## Striatin 3 (STRN3), Equus caballus

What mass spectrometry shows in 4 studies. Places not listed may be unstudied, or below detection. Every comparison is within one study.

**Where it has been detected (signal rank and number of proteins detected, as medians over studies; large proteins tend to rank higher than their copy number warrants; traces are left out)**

- left ventricle  no. 1500 of 4500 (1 study)
- right ventricle  no. 1700 of 4600 (1 study)
- right atrium  no. 1800 of 4800 (1 study)
- myofibroblasts  no. 1500 of 3200 (1 study)
- left atrium  no. 2000 of 3800 (2 studies, 1900 to 2100)
- superficial digital flexor tendon  no. 2200 of 4600 (1 study)
- common digital extensor tendon  no. 2100 of 3800 (1 study)
- deep digital flexor tendon  no. 2200 of 3900 (1 study)